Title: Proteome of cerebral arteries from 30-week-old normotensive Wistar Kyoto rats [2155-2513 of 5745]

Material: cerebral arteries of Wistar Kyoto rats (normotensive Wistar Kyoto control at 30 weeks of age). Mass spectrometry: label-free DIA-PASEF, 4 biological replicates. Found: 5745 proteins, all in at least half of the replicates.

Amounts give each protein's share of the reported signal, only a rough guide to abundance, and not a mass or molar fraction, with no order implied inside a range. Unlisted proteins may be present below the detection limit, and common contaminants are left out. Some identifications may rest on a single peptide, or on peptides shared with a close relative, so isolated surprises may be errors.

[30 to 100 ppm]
Gene	Name
Aak1	AP2-associated protein kinase 1
Aass	Alpha-aminoadipic semialdehyde synthase, mitochondrial
Abhd4	
Ablim1	
Acat2	Acetyl-CoA acetyltransferase, cytosolic
Ace	Angiotensin-converting enzyme
Actr1b	
Aebp1	Adipocyte enhancer-binding protein 1
Agk	
Ahcyl2	
Aldh16a1	Aldehyde dehydrogenase family 16 member A1
Aldh1l1	Cytosolic 10-formyltetrahydrofolate dehydrogenase
Alg13	UDP-N-acetylglucosamine transferase subunit ALG13
Ampd2	AMP deaminase 2
Ap3b1	
Ap3d1	
Api5	
Arf5	ADP-ribosylation factor 5
Arhgap10	
Atg16l2	
Atg3	Ubiquitin-like-conjugating enzyme ATG3
Atp11c	
B3gnt2	
Bcap29	
Bcat1	Branched-chain-amino-acid aminotransferase, cytosolic
Bckdhb	2-oxoisovalerate dehydrogenase subunit beta, mitochondrial
Bpnt2	Golgi-resident adenosine 3',5'-bisphosphate 3'-phosphatase
C8h11orf54	
Cant1	Soluble calcium-activated nucleotidase 1
Capn5	Calpain-5
Castor2	
Ccar2	
Ccdc127	Coiled-coil domain-containing protein 127
Ccdc22	Coiled-coil domain-containing protein 22
Cd99l2	CD99 antigen-like protein 2
Cdc42bpb	Serine/threonine-protein kinase MRCK beta
Cdk5	Cyclin-dependent kinase 5
Cds2	Phosphatidate cytidylyltransferase 2
Cdv3	Protein CDV3 homolog
Cept1	Choline/ethanolaminephosphotransferase 1
Cggbp1	
Chchd6	MICOS complex subunit Mic25
Chmp3	Charged multivesicular body protein 3
Chmp5	Charged multivesicular body protein 5
Chmp6	
Cilp	
Clasp2	CLIP-associating protein 2
Clec10a	C-type lectin domain family 10 member A
Clpb	Mitochondrial disaggregase
Clpp	
Clu	Clusterin
Cntfr	Ciliary neurotrophic factor receptor subunit alpha
Col3a1	Collagen alpha-1(III) chain
Col4a2	
Colgalt1	
Commd5	COMM domain-containing protein 5
Cope	
Coro1a	Coronin-1A
Cpe	Carboxypeptidase E
Cpped1	Serine/threonine-protein phosphatase CPPED1
Crim1	
Crp	C-reactive protein
Cryz	Quinone oxidoreductase
Csnk1a1	Casein kinase I isoform alpha
Ctsc	Dipeptidyl peptidase 1
Cxcl12	
Cyp7b1	25-hydroxycholesterol 7-alpha-hydroxylase
Ddah1	N(G),N(G)-dimethylarginine dimethylaminohydrolase 1
Ddx23	
Dhx9	
Dnah1	Dynein axonemal heavy chain 1
Dnajb11	DnaJ homolog subfamily B member 11
Dnajc5	DnaJ homolog subfamily C member 5
Dnajc7	
Dnajc9	
Dnm1	Dynamin-1
Dock6	
Dpp8	
Dtx3l	
Dut	Deoxyuridine 5'-triphosphate nucleotidohydrolase
Dync1i1	Cytoplasmic dynein 1 intermediate chain 1
Dync1i2	Cytoplasmic dynein 1 intermediate chain 2
Dyrk1a	Dual specificity tyrosine-phosphorylation-regulated kinase 1A
Edf1	Endothelial differentiation-related factor 1
Eefsec	
Efl1	
Eif2a	
Eif2b3	Translation initiation factor eIF2B subunit gamma
Elavl1	ELAV-like protein 1
Elp2	Elongator complex protein 2
ENSRNOG00000068286	
Epb41l3	
Epm2aip1	
Eppk1	
Ergic3	
Ero1a	ERO1-like protein alpha
Etl4	
Exoc5	Exocyst complex component 5
Exosc4	
Fabp5	Fatty acid-binding protein 5
Fam50a	
Fam91a1	
Fam98a	Protein FAM98A
Farp1	FERM, ARHGEF and pleckstrin domain-containing protein 1
Fbl	rRNA 2'-O-methyltransferase fibrillarin
Fbn1	
Fdx1	Adrenodoxin, mitochondrial
Fdxr	NADPH:adrenodoxin oxidoreductase, mitochondrial
Fibp	
Fkbp11	
Fkbp14	
Fnbp1l	Formin-binding protein 1-like
Frrs1l	DOMON domain-containing protein FRRS1L
Fxr1	RNA-binding protein FXR1
Fxyd1	Phospholemman
G6pc3	Glucose-6-phosphatase 3
Gatc	Glutamyl-tRNA(Gln) amidotransferase subunit C, mitochondrial
Gbp7	
Gde1	Glycerophosphodiester phosphodiesterase 1
Ggact	Gamma-glutamylaminecyclotransferase
Git1	ARF GTPase-activating protein GIT1
Gmps	GMP synthase [glutamine-hydrolyzing]
Gna14	
Golga2	Golgin subfamily A member 2
Golgb1	
Gpat3	Glycerol-3-phosphate acyltransferase 3
Grhpr	
Gria2	Glutamate receptor 2
Gripap1	GRIP1-associated protein 1
Gsk3a	Glycogen synthase kinase-3 alpha
Gspt1	
Gtpbp1	GTP-binding protein 1
Hba-a3	
Hdhd3	
Hsd17b8	(3R)-3-hydroxyacyl-CoA dehydrogenase
Hspb7	Heat shock protein beta-7
Icam1	Intercellular adhesion molecule 1
Idua	
Ifgga2l1	
Igf2	Insulin-like growth factor 2
Igfbp2	Insulin-like growth factor-binding protein 2
Ilf2	Interleukin enhancer-binding factor 2
Ilkap	Integrin-linked kinase-associated serine/threonine phosphatase 2C
Ilvbl	
Inmt	
Inpp4a	Inositol polyphosphate-4-phosphatase type I A
Jag1	Protein jagged-1
Jagn1	Protein jagunal homolog 1
Klc1	Kinesin light chain 1
Klc2	
Krt8	Keratin, type II cytoskeletal 8
Kyat3	Kynurenine--oxoglutarate transaminase 3
L1cam	Neural cell adhesion molecule L1
Lamtor5	
Ldhd	
Ltbp1	Latent-transforming growth factor beta-binding protein 1
Lypla1	Acyl-protein thioesterase 1
Lzic	Protein LZIC
Macroh2a1	Core histone macro-H2A.1
Man1a2	
Man2a1	Alpha-mannosidase 2
Map2k4	
Mapk9	Mitogen-activated protein kinase 9
Mecp2	Methyl-CpG-binding protein 2
Mia2	
Mia3	
Mical2	[F-actin]-monooxygenase MICAL2
Mical3	
Mif4gd	MIF4G domain-containing protein
Mipep	Mitochondrial intermediate peptidase
Mlst8	Target of rapamycin complex subunit LST8
Mob2	
Mrpl37	Large ribosomal subunit protein mL37
Mrpl39	
Mrps15	Small ribosomal subunit protein uS15m
Mrps31	Small ribosomal subunit protein mS31
Mrps9	
Mta2	
Mtco1	
Mtnd1	
Mtx2	
Mx1	Interferon-induced GTP-binding protein Mx1
Mybbp1a	Myb-binding protein 1A
Naa15	
Ncbp2	Nuclear cap-binding protein subunit 2
Ndufa10	NADH dehydrogenase [ubiquinone] 1 alpha subcomplex subunit 10, mitochondrial
Ndufaf4	NADH dehydrogenase [ubiquinone] 1 alpha subcomplex assembly factor 4
Necap2	Adaptin ear-binding coat-associated protein 2
Nek9	
Nenf	Neudesin
Nme1	Nucleoside diphosphate kinase A
Notch2	Neurogenic locus notch homolog protein 2
Nploc4	Nuclear protein localization protein 4 homolog
Nrm	Nurim
Nubp2	Cytosolic Fe-S cluster assembly factor NUBP2
Oas1a	2'-5'-oligoadenylate synthase 1A
Oplah	5-oxoprolinase
Osbp	
Oxa1l	
Pabpn1	
Pam16	
Pcbp2	
Pcdh1	
Pcna	Proliferating cell nuclear antigen
Pcp4l1	
Pdcd5	
Pde2a	cGMP-dependent 3',5'-cyclic phosphodiesterase
Pdk4	[Pyruvate dehydrogenase (acetyl-transferring)] kinase isozyme 4, mitochondrial
Pgam2	Phosphoglycerate mutase 2
Pgp	Glycerol-3-phosphate phosphatase
Phyhd1	Phytanoyl-CoA dioxygenase domain-containing protein 1
Pigt	
Pik3r4	Phosphoinositide 3-kinase regulatory subunit 4
Plaa	Phospholipase A-2-activating protein
Plcb3	1-phosphatidylinositol 4,5-bisphosphate phosphodiesterase beta-3
Plcg2	1-phosphatidylinositol 4,5-bisphosphate phosphodiesterase gamma-2
Pld1	Phospholipase D1
Plxdc2	
Pmfbp1	Polyamine-modulated factor 1-binding protein 1
Pml	
Pnpo	Pyridoxine-5'-phosphate oxidase
Pnpt1	
Polr2b	
Polr2i	
Ppih	
Ppm1g	Protein phosphatase 1G
Ppp1r11	E3 ubiquitin-protein ligase PPP1R11
Ppp1r9a	Neurabin-1
Ppp2cb	Serine/threonine-protein phosphatase 2A catalytic subunit beta isoform
Ppp3ca	Protein phosphatase 3 catalytic subunit alpha
Prkar2b	cAMP-dependent protein kinase type II-beta regulatory subunit
Prmt5	
Prpf19	Pre-mRNA-processing factor 19
Prpf40a	
Prpsap2	Phosphoribosyl pyrophosphate synthase-associated protein 2
Psma2	Proteasome subunit alpha type-2
Psmb3	Proteasome subunit beta type-3
Psmb8	Proteasome subunit beta type-8
Psmb9	Proteasome subunit beta type-9
Pspc1	Paraspeckle component 1
Pter	N-acetyltaurine hydrolase
Ptges2	
Ptgr1	Prostaglandin reductase 1
Ptpn1	Tyrosine-protein phosphatase non-receptor type 1
Ptpn23	Tyrosine-protein phosphatase non-receptor type 23
Pxdc1	PX domain-containing protein 1
Pxn	Paxillin
Pycr2	Pyrroline-5-carboxylate reductase 2
Rab11fip5	
Rab18	Ras-related protein Rab-18
Rab3gap2	Rab3 GTPase-activating protein non-catalytic subunit
Rab4b	Ras-related protein Rab-4B
Rangap1	
Rap1gds1	
Rbm14	
Rbpms2	RNA binding protein, mRNA processing factor 2
Reep3	
Rig1	
Rmdn3	Regulator of microtubule dynamics protein 3
Rmnd1	
Rnf114	E3 ubiquitin-protein ligase RNF114
Rpia	
Rpl18	Large ribosomal subunit protein eL18
Rrad	GTP-binding protein RAD
Rragc	
Rras2	
RT1-Aw2	Class I histocompatibility antigen, Non-RT1.A alpha-1 chain
Rtn1	Reticulon-1
Rtn2	Reticulon-2
Sacs	
Sar1a	
Sars1	Serine--tRNA ligase, cytoplasmic
Scara3	
Scn7a	Sodium channel protein type 7 subunit alpha
Sdf4	45 kDa calcium-binding protein
Sdk1	
Sec23b	
Sec24b	
Sec24c	
Septin6	
Serpinb9	
Sf1	
Sf3a1	
Sf3a2	Splicing factor 3A subunit 2
Sfrp1	Secreted frizzled-related protein 1
Sfxn2	
Siae	Sialate O-acetylesterase
Slc2a13	Proton myo-inositol cotransporter
Slc7a11	
Slc7a2	Cationic amino acid transporter 2
Slc8a2	Sodium/calcium exchanger 2
Smad4	Mothers against decapentaplegic homolog 4
Smarcc2	
Smpd2	Sphingomyelin phosphodiesterase 2
Smpd4	
Snap25	Synaptosomal-associated protein 25
Snca	Alpha-synuclein
Snrpb2	
Soat1	Sterol O-acyltransferase 1
Sptlc1	Serine palmitoyltransferase 1
Srl	
Srp68	
Srrt	
Sspn	
Stim2	
Stk3	Serine/threonine-protein kinase 3
Stum	
Synpo	Synaptopodin
Syvn1	
Taok1	Serine/threonine-protein kinase TAO1
Tap1	Antigen peptide transporter 1
Tatdn1	
Tbc1d10a	
Tcaf2c	
Tgfbi	
Tgfbr1	TGF-beta receptor type-1
Tinagl1	Tubulointerstitial nephritis antigen-like
Tm9sf4	Transmembrane 9 superfamily member 4
Tmem204	Transmembrane protein 204
Tmem231	Transmembrane protein 231
Tmem87a	
Tmod1	Tropomodulin-1
Tmprss13	
Tmtc3	
Tmx4	
Tnfaip8	
Tnpo1	
Tomm34	Mitochondrial import receptor subunit TOM34
Tomm5	
Tra2b	Transformer-2 protein homolog beta
Traf6	TNF receptor-associated factor 6
Tsfm	Elongation factor Ts, mitochondrial
Tspan7	
Ttc9c	Tetratricopeptide repeat protein 9C
Tubb2b	Tubulin beta-2B chain
Tymp	Thymidine phosphorylase
Uap1l1	
Uba5	Ubiquitin-like modifier-activating enzyme 5
Umps	
Uqcc4	
Urod	Uroporphyrinogen decarboxylase
Usp15	Ubiquitin carboxyl-terminal hydrolase 15
Uvssa	UV-stimulated scaffold protein A
Vma21	
Vps26b	
Vps28	Vacuolar protein sorting-associated protein 28 homolog
Vps4a	Vacuolar protein sorting-associated protein 4A
Wdr26	WD repeat-containing protein 26
Wdr37	
Wdr45b	
Wipf1	WAS/WASL-interacting protein family member 1
Wiz	
Wnk2	
Yars2	Tyrosine--tRNA ligase, mitochondrial
Yme1l1	ATP-dependent zinc metalloprotease YME1L1
Yy1	
Zc3h7b	
Zfpl1	
Znf22	Zinc finger protein 22